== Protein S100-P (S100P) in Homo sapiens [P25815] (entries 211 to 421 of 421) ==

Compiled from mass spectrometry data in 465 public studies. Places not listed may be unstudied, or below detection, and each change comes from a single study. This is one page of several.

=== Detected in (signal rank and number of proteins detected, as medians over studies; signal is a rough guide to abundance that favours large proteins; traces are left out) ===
* ileum	#2000 of 3500 (1 study)
* MEG-01 cells	#2900 of 7400 (1 study)
* enteroids	#2700 of 6300 (1 study)
* SCC61 cells	#2000 of 3300 (1 study)
* mobilized peripheral blood CD34+ cells	#3100 of 8300 (1 study)
* pancreatic stroma	#2500 of 5300 (1 study)
* metastatic pancreatic ductal adenocarcinoma tumor	#2900 of 7000 (1 study)
* HGEK-16 gingival keratinocytes (Homo sapiens with Aggregatibacter aphrophilus)	#2000 of 3300 (1 study)
* AML blasts	#2500 of 5000 (1 study)
* AsPC-1 cells	#2400 of 4600 (2 studies, 540 to 4300)
* A549 cells (Homo sapiens with Influenza A virus)	#3300 of 8600 (3 studies, 1200 to 3500)
* sperm	#2500 of 5000 (3 studies, 1500 to 3400)
* breast	#2800 of 5900 (3 studies, 890 to 3500)
* PLB-985 cells	#2900 of 5900 (1 study)
* carotid atherosclerotic plaque	#2500 of 4400 (1 study)
* Caco-2 cells	#3100 of 6800 (3 studies, 1300 to 4600)
* prostate cancer cells	#3700 of 9600 (1 study)
* bone marrow plasma cells	#3000 of 5900 (1 study)
* BT-474 cells	#3000 of 6100 (3 studies, 1900 to 3400)
* keratinocytes	#2600 of 4300 (1 study)
* Caco-2 cells (Homo sapiens with Severe acute respiratory syndrome coronavirus 2)	#3100 of 6100 (2 studies, 1500 to 4700)
* KG-1 cells	#3100 of 6000 (1 study)
* HCCLM3 cells	#3100 of 5800 (1 study)
* stem cell-derived islets	#2800 of 4700 (1 study)
* SW480 and SW620 cells	#2500 of 3700 (1 study)
* A549 cells (Homo sapiens with Severe acute respiratory syndrome coronavirus 2)	#3100 of 5500 (2 studies, 1200 to 5000)
* craniopharyngioma	#3100 of 5300 (1 study)
* intermediate monocytes	#2800 of 4100 (1 study)
* VL-17A cells	#3400 of 6100 (1 study)
* melanoma	#3100 of 4800 (1 study)
* CD34+ hematopoietic stem/progenitor cells	#3700 of 7000 (1 study)
* LNCaP cells	#3600 of 6400 (4 studies, 1500 to 5200)
* A549 cells (Homo sapiens with Human adenovirus C serotype 5)	#3400 of 5600 (1 study)
* Jurkat cells	#4000 of 7200 (2 studies, 2800 to 5200)
* cancer cell lines	#3900 of 6600 (1 study)
* SUM159PT cells	#3900 of 6400 (1 study)
* choroid plexus organoids	#3900 of 6300 (1 study)
* 293T cells	#4400 of 7600 (1 study)
* HaCaT cells (Homo sapiens with Human alphaherpesvirus 1)	#3800 of 5800 (1 study)
* 293T cells (Homo sapiens with Severe acute respiratory syndrome coronavirus 2)	#4500 of 7600 (1 study)
* luminal progenitor cells	#3900 of 5800 (1 study)
* SW480 cells	#4800 of 8500 (2 studies, 4500 to 5200)
* SW1990 cells	#4500 of 7000 (1 study)
* mammary xenograft tumor (Homo sapiens with Mus musculus)	#5000 of 8100 (1 study)
* 1321N1 cells	#6000 of 11000 (1 study)
* ovarian tumor	#5500 of 8900 (1 study)
* lentoid bodies	#5800 of 8700 (1 study)

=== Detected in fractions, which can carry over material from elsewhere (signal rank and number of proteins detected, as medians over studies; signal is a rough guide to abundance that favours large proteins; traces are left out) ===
* MCF10A cells, extracellular vesicles	#44 of 1300 (2 studies, 38 to 50)
* BxPC-3 cells, culture medium	#90 of 2600 (1 study)
* neutrophils, cytosol	#82 of 980 (2 studies, 43 to 120)
* bronchial epithelial cells, mucus	#170 of 4000 (1 study)
* LS1034 cells, culture medium	#210 of 5700 (1 study)
* placenta, culture medium	#56 of 360 (1 study)
* Huh7 cells, polysomes	#110 of 1100 (1 study)
* nasal epithelial cells, mucus	#200 of 4000 (1 study)
* MHCC97L cells, culture medium	#110 of 1100 (1 study)
* pancreatic ductal adenocarcinoma cells, secretome	#210 of 3100 (1 study)
* LoVo cells, culture medium	#220 of 2100 (1 study)
* JEG-3 cells, extracellular vesicles (Homo sapiens with Zika virus)	#230 of 1600 (1 study)
* saliva, extracellular vesicles	#200 of 1100 (1 study)
* urine, extracellular vesicles	#280 of 2200 (4 studies, 170 to 380)
* colorectal cancer organoids, culture medium	#380 of 3700 (1 study)
* neutrophils, neutrophil extracellular traps	#160 of 640 (1 study)
* placenta, extracellular matrix	#210 of 1100 (1 study)
* H3255 cells, culture medium	#200 of 840 (1 study)
* JEG-3 cells, extracellular vesicles	#270 of 1600 (1 study)
* LoVo cells, extracellular vesicles	#330 of 2000 (1 study)
* mammary epithelial cells, ribosomes	#240 of 880 (1 study)
* stomach, ultrafiltrate below 10 kDa	#340 of 1700 (1 study)
* RT4 cells, amyloid fraction	#310 of 1300 (1 study)
* HT-29 cells, extracellular vesicles	#430 of 2300 (1 study)
* HT-29 cells, culture medium	#420 of 2200 (1 study)
* MCF7 cells, extracellular vesicles	#490 of 2600 (1 study)
* Huh7 cells, culture medium	#380 of 1400 (1 study)
* lung, soluble fraction	#490 of 2300 (1 study)
* amniotic fluid, extracellular vesicles	#600 of 3400 (2 studies, 340 to 860)
* MHCCLM3 cells, extracellular vesicles	#410 of 1500 (1 study)

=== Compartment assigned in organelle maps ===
* cytosol	A549 cells

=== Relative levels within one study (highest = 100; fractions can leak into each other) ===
* large intestine cancer cell lines 100, stomach cancer cell lines 76, biliary tract cancer cell lines 20, breast cancer cell lines 19, down to autonomic ganglia cancer cell lines 2
* RERF-LC-KJ cells 100, PC-3 cells 14, ABC-1 cells 4
* SK-BR-3 cells 100, HCC1937 cells 69, HCC70 cells 56, MCF7 cells 25, down to BT-549 cells 6
* SUM149PT cells 100, HCC1419 cells 57, BT-20 cells 19, MCF7 cells 14, down to MDA-MB-157 cells 4
* SUM185PE cells 100, HCC1937 cells 39, MDA-MB-468 cells 17, HCC1599 cells 12, down to MDA-MB-453 cells 7
* Kupffer cells 100
* HT-29 cells 100, RKO cells 1, induced pluripotent stem cells 1
* embryoid bodies 100, foreskin fibroblasts 13, embryonic stem cells 9
* U-937 cells 100, MM1 cells 37, SKM-1 cells 37, OCI-AML2 cells 22, down to MM6 cells 1
* NUGC cells 100, MKN cells 21
* vertebra 100, pelvis 79, skull 44
* stromal vascular fraction 100, white adipose tissue 8
* MCF7 cells 100, K562 cells 16
* pancreatic cancer cell lines culture medium 100, colorectal cancer cell lines culture medium 65, cancer-associated fibroblasts culture medium 51, lung cancer cell lines culture medium 36
* HPAC cells 100, AsPC-1 cells 15, SW1990 cells 12, PANC-1 cells 10
* NCI-H1437 cells culture medium 100, NCI-H1975 cells culture medium 1
* gastric tumor tissue 100, gastric tumor stroma 6, gastric tumor tissue immune cells 2

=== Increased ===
* PeS-9 (4 µM, 48 h) vs DMSO vehicle, in human 22Rv1 prostate cancer cells: 4.8× (n=3)
* gemcitabine plus JNK-IN-8 vs gemcitabine alone, in human A375 melanoma cells: 1.7× (n=3)
* vemurafenib (24 h) vs untreated, in human A375 melanoma cells: 8.5× (n=3)
* riboflavin-deficient vs 1 µM riboflavin medium, 96 h, in human A375 melanoma cells: 2× (n=5)
* riboflavin-deficient vs 1 µM riboflavin medium, 144 h, in human A375 melanoma cells: 2.7× (n=5)
* gefitinib (24 h) vs untreated, both with control siRNA, in human A431 epidermoid carcinoma cells: 1.3× (n=3)
* gefitinib (48 h) vs untreated, both with control siRNA, in human A431 epidermoid carcinoma cells: 2× (n=3)
* gefitinib (48 h) vs untreated, both with BCL6 siRNA, in human A431 epidermoid carcinoma cells: 1.6× (n=3)
* RTCB knockout vs non-targeting control, both pre-treated with interferon alpha, in human A549 lung adenocarcinoma cells pre-treated with interferon alpha: 2.4× (n=4)
* SARS-CoV-2 infection (24 h) vs uninfected, in human A549-ACE2 cells: 1.6× (n=2)
* Crohn's disease affected area vs control, in ascending colon biopsies from pediatric patients: 6.1× (n=32)
* ulcerative colitis affected area vs control, in ascending colon biopsies from pediatric patients: 6× (n=30)
* Crohn's disease affected area vs non-affected area, in ascending colon biopsies from pediatric patients: 3.5× (n=32)
* ulcerative colitis affected area vs non-affected area, in ascending colon biopsies from pediatric patients: 4.9× (n=9)
* 7 days storage vs immediate processing, citrate tube, in large extracellular vesicles isolated from blood plasma of healthy adults: quantified only in Citrate 7 d (n=3)
* DZNep vs vehicle, mock-infected, in primary normal human bronchial epithelial cells (NHBE) grown in culture: 1.6× (n=6)
* SARS-CoV infection vs mock, both vehicle-treated, in primary normal human bronchial epithelial cells (NHBE) grown in culture: 4.2× (n=6)
* SARS-CoV-2 infection vs mock, both vehicle-treated, in primary normal human bronchial epithelial cells (NHBE) grown in culture: 4.6× (n=6)
* 20 µM E2 vs untreated, in human BT474 breast cancer cells: 24× (n=4)
* trastuzumab-resistant vs parental, in human BT-474 breast cancer cells: 5.3×
* SARS-CoV-2 infection (24 h) vs mock, in human Calu-3 cells: 2.5× (n=3)
* subarachnoid hemorrhage vs control, in cerebrospinal fluid from human patients: 4.7× (n=4)
* primary colorectal cancer tumour vs normal colon tissue, in formalin-fixed paraffin-embedded tissue from colorectal cancer patients: 6.3× (n=16)
* colorectal cancer tumor vs adjacent normal tissue, in colon tissue from colorectal cancer patients: 3.9× (n=45)
* differentiated cells vs stem cells, in differentiated epithelial cells of human colon organoids grown in vitro vs stem cells of human colon organoids grown in vitro: 4.8× (n=3)
* goblet cells vs stem cells, in goblet cells of human colon organoids grown in vitro vs stem cells of human colon organoids grown in vitro: 2.6× (n=3)
* interferon gamma (600 ng/ml, 48 h) vs DMSO vehicle control, in colorectal cancer patient-derived organoid cells expanded in culture: 2.8× (n=3)
* colorectal adenocarcinoma vs matched benign colonic mucosa, in colorectal adenocarcinoma tissue of colorectal cancer patients vs colonic mucosa of colorectal cancer patients: 4.6× (n=15)
* STM METTL3 inhibitor vs DMSO, in secreted proteins in conditioned medium of cultured human cells: 3.2× (n=4)
* STM METTL3 inhibitor vs DMSO, in cultured human cells: 1.7× (n=4)
* embryoid body differentiation vs undifferentiated stem cells, in embryoid bodies differentiated from human HS980 embryonic stem cells vs human HS980 embryonic stem cells: 11× (n=3)
* toxic epidermal necrolysis vs healthy skin, in pan-cytokeratin-positive keratinocytes laser-microdissected from FFPE skin biopsies of people: quantified only in TEN (n=5)
* active eosinophilic esophagitis vs controls without active disease, in esophageal biopsies from people: 2.6× (n=15)
* Barrett's esophagus vs normal esophagus, in esophageal biopsies from humans: 18× (n=5)
* neoplastic parenchyma vs histologically healthy acinar parenchyma, in microdissected parenchymal regions of pancreas from pancreatic ductal adenocarcinoma patients: 43× (n=9)
* conditioned medium from UVA-irradiated NHEK vs from non-irradiated NHEK, in human HaCaT keratinocyte cell line: quantified only in senescent medium (n=7)
* chronic heat stress 39 °C for 1 day vs 37 °C, wild type, in human HEK293T cells: 14× (n=3)
* MG132 vs DMSO in cysteine-free medium, in human HEK293T cells: 1.8× (n=4)
* MLN4924 vs DMSO in cysteine-free medium, in human HEK293T cells: 8.6× (n=4)
* HNF4A DNA-binding domain deletion vs wild type, at day 16, in immature hepatocytes (day 16 of differentiation) derived from human embryonic stem cells: 2.2× (n=4)
* Zika virus infection vs mock, in empty-vector control cells, in human Huh7.5 hepatoma cells transduced with lentivirus: 1.7× (n=4)
* dengue virus 2 infection vs mock, in empty-vector control cells, in human Huh7.5 hepatoma cells transduced with lentivirus: 3.8× (n=5)
* live pathobiont cocktail (24 h) vs no treatment, in preterm infant-derived intestinal epithelial organoid monolayers: 1.6× (n=3)
* apical-out suspension culture vs Matrigel culture, both in differentiation medium for 6 days, in human jejunal enteroids derived from adult stem cells: 2.2× (n=4)
* PMA vs untreated, in SNORD127-inactivated cells, in human K562 cells with SNORD127 gene inactivated: 1.8× (n=3)
* PMA vs untreated, in SNORD91A-inactivated cells, in human K562 cells with SNORD91A gene inactivated: 4× (n=4)
* 10 nM R1881 vs ethanol vehicle, in human LNCaP cells grown in charcoal-stripped serum medium: 25× (n=3)
* compound T (48 h) vs DMSO, in human LNCaP cells: 5.7× (n=3)
* lung adenocarcinoma vs matched adjacent normal lung, in surgically resected lung tissue from lung adenocarcinoma patients: 4.7× (n=22)
* fibrotic honeycomb airways vs non-fibrotic control airways, in airway cells laser-microdissected from human lung tissue sections: quantified only in Honeycomb (n=6)
* fibrotic honeycomb airways vs fibrotic uninvolved airways, in airway cells laser-microdissected from human lung tissue sections: 8.5× (n=10)
* STARD7 shRNA knockdown vs control shRNA, in human MCF7 breast cancer cells: 2.6× (n=3)
* long-term estrogen-deprived (LTED) vs parental, both serum-starved and unstimulated, in human MCF7 breast cancer cells: 3.7× (n=3)
* radioresistant OE33R vs parental radiosensitive OE33P, in human OE33 oesophageal adenocarcinoma cells: 1.7× (n=4)
* BCL2 inhibitor (72 h) vs DMSO, in human high-grade serous ovarian cancer cells: 21× (n=3)
* triciribine (24 h) vs DMSO (24 h), in human P12-ICHIKAWA T-cell acute lymphoblastic leukemia cells: 1.5× (n=4)
* pancreatic ductal adenocarcinoma vs normal, in formalin-fixed paraffin-embedded pancreas tissue from people: quantified only in ductal adenocarcinoma (n=9)
* 500 nM brequinar (7 days) vs DMSO, in human PaTu-8902 pancreatic cancer cells: 2.1× (n=3)
* 5 uM brequinar (7 days) vs DMSO, in human PaTu-8902 pancreatic cancer cells: 8.9× (n=3)
* compound T (48 h) vs DMSO, in human PC3 cells: 19× (n=3)
* β-boswellic acid (50 µM, 48 h) vs untreated, in human PC-3 prostate cancer cells: 6.9× (n=3)
* signet ring carcinoma cells vs non-cancerous epithelial cells, in laser-microdissected cells from formalin-fixed prostate tissue of a patient with signet ring cell carcinoma: 75× (n=3)
* periodontitis vs periodontally healthy, in whole saliva of adults aged 55-64 years: 1.5× (n=15)
* 10-fold excess cysteine vs complete medium (24 h), in human SKBR3 cells: 1.6× (n=3)
* 2 days after wounding vs 1 day after wounding, in full-thickness skin biopsies from leg wounds of healthy older adults: 4× (n=14)
* 7 days after wounding vs 1 day after wounding, in full-thickness skin biopsies from leg wounds of healthy older adults: 2.4× (n=14)
* 500 nM decitabine vs untreated, in human SKOV3-IP1 ovarian cancer cells: quantified only in decitabine (n=3)
* postoperative leakage vs no leakage, day 3 after surgery, in postoperative abdominal drain fluid from patients after pancreatic surgery: 2.7× (n=14)
* hypoxia vs normoxia, both at pH 7.4, in human SW1222 colorectal cancer cells: 1.9× (n=3)
* hypoxia vs normoxia, both at pH 6.4, in human SW1222 colorectal cancer cells: 2.2× (n=3)
* acidic pH 6.4 vs pH 7.4, both in hypoxia, in human SW1222 colorectal cancer cells: 2.4× (n=3)
* SW620 vs SW480 cells, in human SW620 colorectal adenocarcinoma cells vs human SW480 colorectal adenocarcinoma cells: 2.2× (n=3)
* Pladienolide B (1.5 nM, 48 h) vs untreated, in human SW620 colorectal adenocarcinoma cells: 1.7× (n=3)
* 1 mM glyoxal (48 h) vs untreated, in primary human umbilical vein endothelial cells (HUVEC): 9.1× (n=4)
* CKD stage 3 vs healthy controls, in urine of adult people: 5.1× (n=6)
* reconditioning with whole blood vs decellularized, in tissue-engineered human veins: 5.8× (n=15)
* 100 mM ethanol for 48 h vs untreated, in human VL-17A cells (HepG2 derivative overexpressing alcohol dehydrogenase and CYP2E1): 1.9× (n=5)

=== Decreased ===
* long-term zinc treatment vs untreated, in human 22Rv1 prostate cancer cells: 5.1× (n=3)
* 22Rv1 prostate cancer cells vs benign RWPE-1 cells, both in MEM, in human 22Rv1 prostate cancer cells vs human RWPE-1 benign prostate epithelial cells: 6.7× (n=3)
* PTGES3 CRISPRi knockdown vs control sgRNA, in human 22Rv1 prostate cancer cells expressing CRISPRi: quantified only in sgCTRL (n=3)
* bleomycin (60 ug/mL, 72 h) vs DMSO control, in human A549 lung adenocarcinoma cells: 1.9× (n=5)
* cisplatin vs dimethylformamide vehicle, in human A549 lung carcinoma cells: 1.7× (n=5)
* PIM3 overexpression vs empty vector control, in stably transduced human cultured cells: 1.8× (n=3)
* gefitinib-resistant HCC827/GR vs parental HCC827, in human HCC827 lung adenocarcinoma cells: quantified only in HCC827 parental (n=3)
* venetoclax-azacitidine resistant subline vs parental, in human HL-60 acute myeloid leukemia cells: 4.5× (n=4)
* CDS2 knockout vs control sgRNA, in human K562 leukemia cells: 2× (n=4)
* imatinib-resistant ImR vs parental K562, both drug-free, in human K562 chronic myeloid leukemia cells and their imatinib-resistant derivative ImR: 9.3× (n=4)
* LNCaP prostate cancer cells vs benign RWPE-1 cells, both in MEM, in human LNCaP prostate cancer cells vs human RWPE-1 benign prostate epithelial cells: 2.4× (n=3)
* squamous cell carcinoma vs adenocarcinoma, in early-stage non-small cell lung cancer tumours: 1.5× (n=32)
* large cell neuroendocrine carcinoma vs adenocarcinoma, in early-stage non-small cell lung cancer tumours: 2× (n=10)
* M1 macrophages vs monocytes, in monocyte-derived myeloid cells from healthy human blood donors vs monocytes from healthy human blood donors: quantified only in Monocytes (n=3)
* TGF-β1 (10 days) vs untreated, in human MCF10A cells: 3.6× (n=2)
* miR-200c knockout vs wild type, both treated with 5 µM doxorubicin for 6 h, in human MCF7 breast cancer cells: 3× (n=3)
* RMC-7977 (168 h) vs DMSO, in human PANC-1 pancreatic cancer cells: 1.5× (n=3)
* PC3 prostate cancer cells vs benign RWPE-1 cells, both in MEM, in human PC3 prostate cancer cells vs human RWPE-1 benign prostate epithelial cells: 6.9× (n=3)
* KSFM vs MEM culture medium in RWPE-1 cells, in human RWPE-1 benign prostate epithelial cells: 4.5× (n=3)
* primary ciliary dyskinesia vs cystic fibrosis before therapy, in sputum of adults and adolescents: 1.7× (n=29)
* PMA-differentiated M0 macrophages vs undifferentiated THP-1 monocytes, in PMA-differentiated human THP-1 macrophages vs human THP-1 cells: 2.5× (n=3)

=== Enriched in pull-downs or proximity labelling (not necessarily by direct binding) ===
* HUWE1 pull-down vs IgG control, HUWE1-WT cells, in immunoprecipitates from human HCT116 cells with the wild-type HUWE1 cysteine re-introduced at the endogenous locus: quantified only in WT HUWE1 IP (n=3)
* anti-G9a pull-down vs control IgG pull-down, in immunoprecipitates from human induced pluripotent stem cells: quantified only in G9a IP (n=3, technical repeats)
* 3D spheroids (tumor-initiating cell enriched) vs 2D culture, in human L3.6pl pancreatic cancer cells: 1.4× (n=2)
* 3D spheroids (tumor-initiating cell enriched) vs 2D culture, in human L3.6sl pancreatic cancer cells: 1.8× (n=2)
* IRE1β-FLAG pull-down vs control without transgene, in anti-FLAG pull-downs from human LS174T colon epithelial cells: 4.7× (n=3)

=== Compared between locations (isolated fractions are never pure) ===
* fibroblastic foci vs IPF alveoli, in laser-capture microdissected formalin-fixed lung tissue from humans: 1.5× lower (n=12)
* tumor cell regions vs cancer-associated fibroblast regions, in Homo sapiens: 18× higher (n=3)
* HepG2 cells vs PH5CH hepatocytes, in Homo sapiens: 110× higher (n=3)
* HT-29 cells vs iPSCs, in Homo sapiens: 320× higher (n=3)
* Huh-7 Lunet hepatoma cells vs HEK293 cells, in Homo sapiens: quantified only in Huh-7 Lunet (n=4)
* low-density vs normal-density neutrophils, both from G-CSF-treated donors, in Homo sapiens: 2.4× lower (n=6)
* MCF-7 vs HEK293 cells, in Homo sapiens: 170× higher (n=3)
* PC3 vs 22RV1 cells, both vehicle controls in full medium, in Homo sapiens: 20× lower (n=2)
* skull vs pelvis, in Homo sapiens: 1.8× lower (n=15)
* skull vs vertebra, in Homo sapiens: 2.2× lower (n=15)
* U-937 cells vs Jurkat cells, in Homo sapiens: 14× higher (n=3, technical repeats)
* whole adipose tissue vs stromal vascular fraction, in Homo sapiens: 8.9× lower (n=7)

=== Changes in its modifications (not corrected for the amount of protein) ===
* S24 phosphorylation (P25815): hydrocortisone (2.75 µM, 48 h) vs vehicle, in human H1944 lung adenocarcinoma cells grown after hormone deprivation: 2.3× higher (n=3)